SPAC1805.16c, Putative purine nucleoside phosphorylase, Schizosaccharomyces pombe [Q9UTG1]

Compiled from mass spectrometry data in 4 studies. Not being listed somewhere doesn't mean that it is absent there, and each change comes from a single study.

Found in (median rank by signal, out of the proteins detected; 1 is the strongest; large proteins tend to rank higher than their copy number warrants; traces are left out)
- cultured cells	#700 of 2400 (3 studies, 420 to 710)

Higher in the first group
- phosphate-free medium for 8 h vs before starvation, in Schizosaccharomyces pombe whole-cell lysates: 1.6x
- phosphate-free medium for 12 h vs before starvation, in Schizosaccharomyces pombe whole-cell lysates: 1.7x
- phosphate-free medium for 24 h vs before starvation, in Schizosaccharomyces pombe whole-cell lysates: 1.6x